Macaca fascicularis N-ribosyldihydronicotinamide:quinone reductase 2 (NQO2)

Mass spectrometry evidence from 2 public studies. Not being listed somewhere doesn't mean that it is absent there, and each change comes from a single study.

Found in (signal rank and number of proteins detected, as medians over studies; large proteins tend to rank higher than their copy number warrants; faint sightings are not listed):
liver — no. 1600 of 4300 (1 study)
spinal cord — no. 2300 of 5200 (1 study)
cerebral cortex — no. 2900 of 5300 (1 study)